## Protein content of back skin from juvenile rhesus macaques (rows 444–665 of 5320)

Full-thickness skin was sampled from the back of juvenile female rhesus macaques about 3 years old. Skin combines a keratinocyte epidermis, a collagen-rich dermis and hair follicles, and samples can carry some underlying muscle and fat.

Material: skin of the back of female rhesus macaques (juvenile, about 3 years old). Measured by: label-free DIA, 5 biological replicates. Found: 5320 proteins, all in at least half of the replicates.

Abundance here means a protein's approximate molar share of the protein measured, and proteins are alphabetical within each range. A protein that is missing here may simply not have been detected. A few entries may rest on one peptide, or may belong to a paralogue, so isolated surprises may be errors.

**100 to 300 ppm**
A0A0H4LVB5, Immunglobulin light chain variable region
A0A1D5Q2R6, Purine rich element binding protein A
A0A1D5Q4S6
A0A1D5Q6B6, Large ribosomal subunit protein eL24
A0A1D5Q6M3
A0A1D5Q933
A0A1D5Q9N7
A0A1D5QBC4, RNA-binding protein 3
A0A1D5QD87
A0A1D5QFN7
A0A1D5QFW0
A0A1D5QIV4
A0A1D5QLQ2
A0A1D5QMG1
A0A1D5QPJ7
A0A1D5QS02
A0A1D5QS47
A0A1D5QU34
A0A1D5QUG8
A0A1D5QW71
A0A1D5QYM6
A0A1D5R0K1
A0A1D5R3V0
A0A1D5R404
A0A1D5R456
A0A1D5R4U5
A0A1D5R7W5
A0A1D5RAZ5
A0A1D5RDS4
A0A1D5RIA2
A0A1D5RIK8
ACADVL, Very long-chain specific acyl-CoA dehydrogenase, mitochondrial
ADH5, S-(hydroxymethyl)glutathione dehydrogenase
AGL, Glycogen debranching enzyme
AK2, Adenylate kinase 2, mitochondrial
ANP32A, Acidic leucine-rich nuclear phosphoprotein 32 family member
ANXA4, Annexin
ANXA7, Annexin
APOH, Beta-2-glycoprotein 1
AQP3, Aquaporin-3
ARHGAP31, Rho GTPase activating protein 31
ARL6IP5, PRA1 family protein
ARPC5, Actin-related protein 2/3 complex subunit 5
ASPRV1, Retroviral-like aspartic protease 1
ATP1A2, Sodium/potassium-transporting ATPase subunit alpha
ATP5I, ATP synthase F(0) complex subunit e, mitochondrial
ATP5PF, ATP synthase peripheral stalk subunit F6, mitochondrial
ATP6, ATP synthase subunit a
AZGP1, Zinc-alpha-2-glycoprotein
BIN1, Bridging integrator 1
C9, Complement component C9
CALD1, Caldesmon 1
CAPZB, F-actin-capping protein subunit beta
CAV1, Caveolin-1
CBR1, Carbonyl reductase (NADPH)
CDC42, Cell division control protein 42 homolog
CDH13, Cadherin-13
CFD, Complement factor D
CFL2, Cofilin-2
CLTC, Clathrin heavy chain
CMPK1, UMP-CMP kinase
CNDP1, Cytosolic non-specific dipeptidase
CORO1B, Coronin
COX6B1, Cytochrome c oxidase subunit 6B1
CROCC, Ciliary rootlet coiled-coil, rootletin
DAZAP1, Cold-inducible RNA-binding protein
DCTN2, Dynactin subunit 2
DDAH2, DDAH family member 2, ADMA-independent
DDX1, ATP-dependent RNA helicase
DDX3X, RNA helicase
DECR1, 2,4-dienoyl-CoA reductase [(3E)-enoyl-CoA-producing], mitochondrial
DLD, Dihydrolipoyl dehydrogenase
DPY19L3, Dpy-19 like C-mannosyltransferase 3
DSC3, Desmocollin 3
DYNLRB1, Dynein light chain roadblock
EGK_00996, RRM domain-containing protein
EGK_01867, Laminin subunit gamma-1
EGK_02532, Myosin light chain kinase 2, skeletal/cardiac muscle
EGK_02692, Actin-depolymerizing factor
EGK_03116, NADH-cytochrome b5 reductase
EGK_03672, Type II hair keratin Hb3
EGK_03985, Transmembrane protein 43
EGK_05014, Low molecular weight phosphotyrosine protein phosphatase
EGK_06100, Scaffold-attachment factor A2
EGK_06115, Neuroblast differentiation-associated protein AHNAK
EGK_06118, Uteroglobin
EGK_06292, 26S proteasome regulatory subunit 6A
EGK_06529, Tripeptidyl-peptidase 1
EGK_07308, Protein SET
EGK_07387, Tenascin
EGK_08701, Hair keratin, type I Ha5
EGK_08760, Amine oxidase
EGK_09609, Desmosomal glycoprotein 1
EGK_11240, Fibronectin type-III domain-containing protein
EGK_12329, Tryptase alpha-1
EGK_14422, Tubulin beta chain
EGK_16508, Actin, cytoplasmic 1
EGK_16645, Creatine kinase S-type, mitochondrial
EGK_16889, Myotilin
EGK_17428, Creatine kinase U-type, mitochondrial
EGK_18849, Rab11 family-interacting protein 2
EGK_19083, RRM domain-containing protein
EGK_20021, ADP-ribosylation factor-like protein 3
EHD1, EH domain-containing protein 1
EPHX1, Epoxide hydrolase
ESD, S-formylglutathione hydrolase
ETFA, Electron transfer flavoprotein subunit alpha
EVPL, Envoplakin
F6QAX2, Tubulin beta chain
F6TSQ5
F6XFK1
F6XR95
F7AUM4
F7B0G2
F7BG53
F7DV12
F7FFN3
F7FKY6
F7FNK7, 40S ribosomal protein S25
F7FVR3
F7G304
F7GMK4, Ig-like domain-containing protein
F7HHF9, 26S proteasome regulatory subunit 4
FBL, Fibrillarin
FKBP2, peptidylprolyl isomerase
FMOD, Fibromodulin
FN1, Fibronectin
FSCN1, Fascin
G7N6T5
GLO1, Lactoylglutathione lyase
GLUD1, Glutamate dehydrogenase 1, mitochondrial
GNA13, G protein subunit alpha 13
GPNMB, Transmembrane glycoprotein NMB
GSTM2, Glutathione S-transferase
H9H2M7
H9H302, Immunoglobulin lambda variable 3-9
HIST1H4H, Histone H4
HNRNPH1, Heteroous nuclear ribonucleoprotein H1
HNRNPH3, Heterogeneous nuclear ribonucleoprotein H3 isoform a
HP1BP3, Heterochromatin protein 1-binding protein 3
HSPA2, Heat shock-related 70 kDa protein 2
I2CTI4
I2CUW4
I2CVX5
I2CYD2
ILF2, Interleukin enhancer-binding factor 2
KIF21B, Kinesin family member 21B
KRAS, small monomeric GTPase
KRT19, Keratin, type I cytoskeletal 19
KRT32, Keratin 32
KRT37, Keratin 37
LANCL1, Glutathione S-transferase LANCL1
LCP1, Lymphocyte cytosolic protein 1
LOC100425930, Tryptase delta 1
LOC696134, Uncharacterized protein
LOC718983, Keratin 77
MAL2, Mal, T cell differentiation protein 2
MGST2, Microsomal glutathione S-transferase 2
MPST, Sulfurtransferase
MPZ, Myelin protein P0
MVD, Diphosphomevalonate decarboxylase
MYH13, Myosin-7
MYOZ1, Myozenin 1
NARS2, Asparaginyl-tRNA synthetase
NDUFA4, Cytochrome c oxidase subunit NDUFA4
NDUFS1, NADH-ubiquinone oxidoreductase 75 kDa subunit, mitochondrial
NDUFV2, NADH dehydrogenase [ubiquinone] flavoprotein 2, mitochondrial
NUDT3, Small ribosomal subunit protein eS10
OGDH, 2-oxoglutarate dehydrogenase complex component E1
PADI2, Protein-arginine deiminase
PAFAH1B3, Platelet-activating factor acetylhydrolase IB subunit alpha1
PDCD6IP, Programmed cell death 6-interacting protein
PDE11A, Phosphodiesterase
PDLIM1, PDZ and LIM domain 1
PEPD, Xaa-Pro dipeptidase
PGLS, 6-phosphogluconolactonase
PLIN1, Perilipin
PPA1, Inorganic pyrophosphatase
PPA2, Inorganic pyrophosphatase
PPIB, Peptidyl-prolyl cis-trans isomerase
PPIF, Peptidyl-prolyl cis-trans isomerase
PPM1J, Protein phosphatase, Mg2+/Mn2+ dependent 1J
PPP2R1A, Protein phosphatase 2 scaffold subunit Aalpha
PRR9, Proline rich 9
PSMA1, Proteasome subunit alpha type
PYGB, Alpha-1,4 glucan phosphorylase
RAB6A, small monomeric GTPase
RAB7A, Ras-related protein Rab-7a
RPL23, Large ribosomal subunit protein uL14
RPL7, Large ribosomal subunit protein uL30
RPL9, Large ribosomal subunit protein uL6
RPN1, Dolichyl-diphosphooligosaccharide--protein glycosyltransferase subunit 1
RPS13, Small ribosomal subunit protein uS15
RRBP1, Ribosome-binding protein 1
RTCB, RNA-splicing ligase RtcB homolog
SAR1B, small monomeric GTPase
SEPTIN11, Septin
SEPTIN9, Septin 9
SERPINA3, Alpha-1-antichymotrypsin
SERPING1, Plasma protease C1 inhibitor
SFPQ, Splicing factor proline and glutamine rich
SND1, Staphylococcal nuclease domain-containing protein
SNRPB, Small nuclear ribonucleoprotein-associated protein
SNRPD3, Small nuclear ribonucleoprotein Sm D3
SNX3, Sorting nexin-3
SOD2, Superoxide dismutase [Mn], mitochondrial
SRP9, Signal recognition particle 9 kDa protein
SRSF7, Serine and arginine rich splicing factor 7
SSB, La ribonucleoprotein
ST13, ST13 Hsp70 interacting protein
SYNPO2, Synaptopodin-2
TIMM13, Mitochondrial import inner membrane translocase subunit
TNNT1, Troponin T, slow skeletal muscle
TRIM72, RNA-binding protein FUS
TUBA1B, Tubulin alpha chain
TUFM, Elongation factor Tu
TXNDC5, Thioredoxin domain-containing protein 5
U2AF2, Splicing factor U2AF subunit
UBA1, Ubiquitin-like modifier-activating enzyme 1
UBA2, SUMO-activating enzyme subunit 2
UBE2L3, E2 ubiquitin-conjugating enzyme
UFM1, Ubiquitin-fold modifier 1